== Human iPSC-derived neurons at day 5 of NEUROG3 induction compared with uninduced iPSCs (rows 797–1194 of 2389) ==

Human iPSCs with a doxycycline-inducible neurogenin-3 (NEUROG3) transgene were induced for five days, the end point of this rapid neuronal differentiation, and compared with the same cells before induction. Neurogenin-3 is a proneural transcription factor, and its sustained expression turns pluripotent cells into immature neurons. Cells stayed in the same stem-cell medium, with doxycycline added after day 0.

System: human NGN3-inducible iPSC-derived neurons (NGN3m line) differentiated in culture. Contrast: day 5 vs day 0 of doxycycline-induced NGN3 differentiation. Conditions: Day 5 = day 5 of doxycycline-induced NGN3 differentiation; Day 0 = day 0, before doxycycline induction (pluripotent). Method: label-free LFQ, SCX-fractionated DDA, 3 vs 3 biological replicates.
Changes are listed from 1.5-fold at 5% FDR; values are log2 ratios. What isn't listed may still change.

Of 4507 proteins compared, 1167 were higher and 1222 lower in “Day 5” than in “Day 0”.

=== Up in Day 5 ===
Gene	Log2 fold change	Consistent replicates	q
COLGALT1	+1.7	3/3	5e-06
KHDRBS3	+1.7	3/3	3e-05
ACADVL	+1.7	3/3	2e-06
RBP1	+1.7	3/3	3e-06
CD63	+1.7	3/3	0.007
PLCB4	+1.7	3/3	0.002
CORO1C	+1.7	3/3	4e-06
ZNF618	+1.7	3/3	6e-05
PLD3	+1.6	3/3	2e-05
DBN1	+1.6	3/3	4e-06
MYO5A	+1.6	3/3	6e-05
TRA2A	+1.6	3/3	0.0001
CDK6	+1.6	3/3	2e-05
HRAS	+1.6	3/3	0.0003
SNX4	+1.6	3/3	8e-06
SMARCC2	+1.6	3/3	8e-06
SLC25A24	+1.6	3/3	2e-06
OSBPL8	+1.6	3/3	1e-06
POGLUT2	+1.6	3/3	0.0002
SLC27A4	+1.6	3/3	3e-05
MYO6	+1.6	3/3	3e-06
NRAS	+1.6	3/3	7e-06
H2AC6	+1.6	3/3	5e-05
GNB2	+1.6	3/3	4e-05
APOOL	+1.6	3/3	0.0001
MEAK7	+1.6	3/3	0.0002
LAMB1	+1.6	3/3	1e-05
MARK1	+1.6	3/3	4e-05
H1-4	+1.6	3/3	1e-06
GFM2	+1.6	3/3	2e-05
NDUFAF4	+1.6	3/3	3e-06
NIPSNAP1	+1.6	3/3	8e-05
PREB	+1.6	3/3	6e-05
DYNC1I2	+1.6	3/3	3e-06
FLOT1	+1.6	3/3	4e-06
CFL2	+1.6	3/3	1e-05
ARSB	+1.6	3/3	0.0002
TOLLIP	+1.5	3/3	0.0001
SH3GLB1	+1.5	3/3	7e-05
PHF21A	+1.5	3/3	3e-05
ALDH4A1	+1.5	3/3	2e-06
VPS13C	+1.5	3/3	0.003
PLBD2	+1.5	3/3	1e-05
DHTKD1	+1.5	3/3	0.002
HNRNPA0	+1.5	3/3	5e-06
MATR3	+1.5	3/3	9e-07
AK3	+1.5	3/3	6e-06
TDRKH	+1.5	3/3	5e-05
HSPA2	+1.5	3/3	0.0002
CYB5R3	+1.5	3/3	7e-06
MSI2	+1.5	3/3	4e-05
COQ8A	+1.5	3/3	0.0004
CORO1A	+1.5	3/3	0.001
DCTN4	+1.5	3/3	4e-05
SPARC	+1.5	3/3	4e-05
CLPP	+1.5	3/3	1e-05
MMUT	+1.5	3/3	3e-06
AP2A2	+1.5	3/3	3e-06
ATP2B1	+1.5	3/3	3e-06
CPPED1	+1.5	3/3	0.0008
PWWP3A	+1.5	3/3	0.001
GNA13	+1.5	3/3	2e-05
VPS39	+1.5	3/3	6e-05
H1-5	+1.5	3/3	7e-05
RABGAP1	+1.4	3/3	0.0003
ETFB	+1.4	3/3	3e-06
OGDH	+1.4	3/3	3e-06
VAPA	+1.4	3/3	4e-05
CS	+1.4	3/3	8e-05
NONO	+1.4	3/3	7e-06
ATP5F1B	+1.4	3/3	3e-06
SEC22B	+1.4	3/3	4e-06
BCAM	+1.4	3/3	1e-05
MTCH2	+1.4	3/3	5e-05
ZNF292	+1.4	3/3	0.002
DYNC1LI1	+1.4	3/3	1e-05
GTPBP6	+1.4	3/3	4e-05
ZNF428	+1.4	3/3	0.0002
ECH1	+1.4	3/3	5e-06
LARP7	+1.4	3/3	2e-05
ATP6V0D1	+1.4	3/3	8e-05
ACOX3	+1.4	3/3	0.0003
STMN1	+1.4	3/3	0.0006
JUP	+1.4	3/3	5e-06
GNAI2	+1.4	3/3	2e-06
COTL1	+1.4	3/3	1e-05
CIRBP	+1.4	3/3	3e-05
DPYSL2	+1.4	3/3	5e-06
ETFA	+1.4	3/3	3e-06
DOCK7	+1.4	3/3	1e-05
NDUFAB1	+1.4	3/3	0.0005
HNRNPA3	+1.4	3/3	2e-05
PRDX5	+1.4	3/3	2e-05
BAIAP2	+1.4	3/3	6e-06
WFS1	+1.4	3/3	3e-05
DYNC1LI2	+1.4	3/3	8e-06
MAU2	+1.4	3/3	0.0005
NSD3	+1.4	3/3	0.0001
GLRX5	+1.4	3/3	0.0007
TUBA4A	+1.4	3/3	4e-05
CTNND1	+1.4	3/3	3e-06
LIN7A	+1.4	3/3	0.0002
ACAD9	+1.4	3/3	3e-05
PANX1	+1.4	3/3	0.007
TRIM27	+1.4	3/3	3e-05
PDP1	+1.4	3/3	0.0001
LRCH4	+1.3	3/3	5e-05
ACOX1	+1.3	3/3	9e-05
VEZT	+1.3	3/3	0.002
MEX3B	+1.3	3/3	0.0003
CPS1	+1.3	3/3	3e-05
TMEM192	+1.3	3/3	0.001
TOP2B	+1.3	3/3	2e-06
HSPA13	+1.3	3/3	1e-05
BDH1	+1.3	3/3	0.002
RCN2	+1.3	3/3	6e-06
CEMIP2	+1.3	3/3	0.0002
EIF2AK3	+1.3	3/3	0.002
CTSL	+1.3	3/3	0.0003
CHP1	+1.3	3/3	0.003
HSD17B11	+1.3	3/3	0.0009
HSD17B12	+1.3	3/3	3e-06
SDHA	+1.3	3/3	4e-06
ETFDH	+1.3	3/3	0.0001
ARID1B	+1.3	3/3	4e-05
NDUFA6	+1.3	3/3	2e-05

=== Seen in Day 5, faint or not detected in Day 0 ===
Gene	Replicates detected
HECTD4	3/3
CHGA	3/3
ACOT8	3/3
AMOT	3/3
AUH	3/3
PDXP	3/3
BORCS5	3/3
PHF20L1	3/3
TGFB1	3/3
ZNF516	3/3
CEND1	3/3
SYT7	3/3
WIPI1	3/3
NRM	3/3
CSNK1E	3/3
NPTX1	3/3
ARL8B	3/3
LPGAT1	3/3
TUSC3	3/3
IGDCC3	3/3
PLXND1	3/3

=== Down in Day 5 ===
Gene	Log2 fold change	Consistent replicates	q
APIP	-1.5	3/3	0.0001
GNPNAT1	-1.5	3/3	1e-05
UBE2E2/UBE2E3	-1.5	3/3	0.0002
NFYB	-1.5	2/2	0.004
ISYNA1	-1.5	3/3	2e-05
SRFBP1	-1.5	3/3	0.0004
SERPINB9	-1.5	3/3	1e-05
GCLC	-1.5	3/3	2e-05
NCL	-1.5	3/3	3e-06
RTF1	-1.5	3/3	0.0001
GTF2F2	-1.5	2/2	5e-05
POLE3	-1.5	3/3	3e-05
ENSA	-1.5	3/3	4e-05
PCM1	-1.5	3/3	8e-06
ZNF93	-1.5	2/2	0.0002
NAMPT	-1.5	3/3	2e-06
NCAPH	-1.5	3/3	2e-05
RAB12	-1.5	3/3	8e-05
TTC1	-1.5	3/3	1e-05
CCDC6	-1.5	3/3	2e-05
MCM7	-1.5	3/3	2e-06
KPNA2	-1.5	3/3	6e-06
PBDC1	-1.5	3/3	1e-05
RAB3B	-1.5	2/2	0.0003
G3BP1	-1.5	3/3	1e-05
PRPS2	-1.5	3/3	0.0005
HEXIM1	-1.5	3/3	2e-05
MORF4L1	-1.5	3/3	0.0009
AURKB	-1.5	3/3	0.0008
HMGCS1	-1.5	3/3	3e-06
RPAP3	-1.5	3/3	6e-06
ATF7IP	-1.5	3/3	2e-05
NAA50	-1.5	3/3	2e-05
NOB1	-1.5	3/3	8e-06
EEF1D	-1.4	3/3	2e-06
CDCA8	-1.4	3/3	6e-05
PUS1	-1.4	3/3	5e-05
TPMT	-1.4	2/2	0.0006
RPS25	-1.4	3/3	3e-05
RPL19	-1.4	3/3	5e-05
PRMT1	-1.4	3/3	7e-06
UBE2G1	-1.4	3/3	2e-05
LMCD1	-1.4	3/3	0.0009
ASNS	-1.4	3/3	1e-05
KLHL7	-1.4	3/3	0.001
C15orf38-AP3S2	-1.4	3/3	0.0003
SQSTM1	-1.4	3/3	0.0009
MCM3	-1.4	3/3	5e-06
PPM1G	-1.4	3/3	3e-05
YBX3	-1.4	3/3	5e-05
CFAP298	-1.4	3/3	8e-05
PPP1R12A	-1.4	3/3	8e-06
KNOP1	-1.4	3/3	3e-05
WDR44	-1.4	3/3	3e-05
EIF4B	-1.4	3/3	4e-05
STK26	-1.4	3/3	1e-05
ARMT1	-1.4	3/3	2e-05
ATAD3B	-1.4	2/2	5e-05
NAA25	-1.4	3/3	1e-05
SNX5	-1.4	3/3	1e-05
PRRC2C	-1.4	3/3	1e-05
RPS28	-1.4	3/3	0.0001
NUDC	-1.4	3/3	4e-05
BUD23	-1.4	2/2	0.02
MRFAP1	-1.4	3/3	0.006
DNMT1	-1.4	3/3	1e-05
CDK5RAP2	-1.4	2/2	0.003
TATDN1	-1.4	3/3	0.0001
GLMN	-1.4	3/3	1e-05
PSMG1	-1.4	3/3	6e-06
QRICH1	-1.4	3/3	1e-05
NBN	-1.3	3/3	4e-05
DPYSL3	-1.3	3/3	2e-06
KRT19	-1.3	3/3	2e-05
TARS1	-1.3	3/3	6e-06
RAB34	-1.3	3/3	0.0002
NFYC	-1.3	3/3	1e-05
CREBBP	-1.3	3/3	9e-05
DHPS	-1.3	3/3	0.0005
RPS2	-1.3	3/3	7e-06
TTF2	-1.3	3/3	8e-05
PSME3	-1.3	3/3	7e-06
ISOC1	-1.3	3/3	2e-05
UPF2	-1.3	3/3	4e-05
NRDC	-1.3	3/3	1e-05
TRIM24	-1.3	3/3	8e-05
MAN2A1	-1.3	2/2	0.0009
CALD1	-1.3	3/3	2e-05
IDE	-1.3	3/3	2e-05
ACO1	-1.3	3/3	0.0001
MKLN1	-1.3	3/3	0.0001
RPL38	-1.3	3/3	1e-05
RAVER1	-1.3	3/3	0.0001
EEF1B2	-1.3	3/3	3e-06
SMS	-1.3	3/3	5e-05
FABP7	-1.3	3/3	0.0001
RPL23A	-1.3	3/3	6e-06
HK2	-1.3	3/3	2e-05
DNAAF2	-1.3	3/3	0.0002
FAU	-1.3	3/3	7e-05
BZW2	-1.3	3/3	0.0004
HMGB3	-1.3	3/3	2e-05
PIH1D1	-1.3	3/3	0.002
CLP1	-1.3	3/3	0.0003
EFL1	-1.3	3/3	0.0002
SMARCAD1	-1.3	3/3	1e-05
GMDS	-1.3	3/3	3e-05
IPO11	-1.3	3/3	3e-05
AASS	-1.2	3/3	1e-05
DIMT1	-1.2	3/3	1e-05
PPAT	-1.2	3/3	6e-05
YJU2	-1.2	3/3	0.002
CRABP1	-1.2	3/3	2e-05
PARD6B	-1.2	2/2	0.0003
HMGN5	-1.2	3/3	0.002
PAPSS1	-1.2	3/3	1e-05
NCAPD2	-1.2	3/3	2e-05
LYAR	-1.2	3/3	6e-05
MOV10	-1.2	2/2	0.002
RPL24	-1.2	3/3	2e-05
ORC2	-1.2	3/3	3e-05
CLUH	-1.2	3/3	5e-05
PMM2	-1.2	3/3	2e-05
CUL4A	-1.2	3/3	0.0004
CBR1	-1.2	3/3	2e-05

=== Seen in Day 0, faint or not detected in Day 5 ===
Symbol	Replicates detected
HAUS2	3/3
CKS2	3/3
MELK	3/3
BCL10	3/3
ARHGAP19	3/3
LRP8	3/3
CNMD	3/3
BCL9L	3/3
SLC30A1	3/3
NANOG/NANOGP1/NANOGP8	3/3
COPRS	3/3
TENT4B	3/3
CNOT4	3/3
LHPP	3/3
GRK2	3/3
SENP6	3/3
ZWINT	3/3
RXRA	3/3
KDR	3/3
MCL1	3/3
WWP2	3/3
PHLPP1	3/3
SNTB1	3/3
PTTG1/PTTG2	3/3
SETD1A	3/3
TNIK	3/3
SLC27A2	3/3
TNS3	3/3
GRHL2	3/3
STAT5B/STAT5A	3/3
METTL26	3/3
ICA1	3/3
N4BP2	3/3
PDE5A	3/3
GTSE1	3/3
RAVER2	3/3
INF2	3/3
FAT1	3/3
TGS1	3/3
SH3D19	3/3
UBE3C	3/3
LMO4	3/3
GSKIP	3/3
DPH3	3/3
DDX11	3/3
MYO10	3/3
BOD1	3/3
YAE1	3/3
SZRD1	3/3
N4BP1	3/3
KIF14	3/3
ECE1	3/3
GPBP1	3/3
BCL9	3/3
GLCCI1	3/3
ZC3H8	3/3
LRRN1	3/3
SHANK2	3/3
TPRN	3/3
NCAPG2	3/3
MASTL	3/3
ZNF90	3/3
PIAS2	3/3
LAMB2	3/3
BRCA2	3/3
GEMIN6	3/3
IQGAP3	3/3
OBI1	3/3
C6orf132	3/3
MAP4K3	3/3
PRR14L	3/3
PPP2R5A	3/3
KDM3A	3/3
CKS1B	3/3
TOPBP1	3/3
KNL1	3/3
ORC6	3/3
ANAPC5	3/3
VCAN	3/3
USP44	3/3
GCFC2	3/3
WWC2	3/3
RIGI	3/3
SMG7	3/3
BACH1	3/3
MYC	3/3
PASK	3/3
CDK2	3/3
KLHL4	3/3
ATP13A3	3/3
TAF1C	3/3
AAMDC	3/3
CTU2	3/3
NRDE2	3/3
OSBPL1A	3/3
CASP2	3/3
PATL1	3/3
USP25	3/3
C1GALT1	3/3
GPC3	3/3
OIP5	3/3
KIAA1217	3/3
TRIM21	3/3
CDCA7	3/3
CENPI	3/3
SGO1	3/3
UACA	3/3
FRAS1	3/3
NSRP1	3/3
BMP2K	3/3
CEP350	3/3
HPS3	3/3
SGO2	3/3
METTL25	3/3
PRR11	3/3
CRYBG1	3/3
KBTBD8	3/3
KIAA1143	3/3
RESF1	3/3
GSTCD	3/3
WDR35	3/3
TNKS	3/3
KIAA1671	3/3
COG1	3/3
TRERF1	3/3
FLVCR1	3/3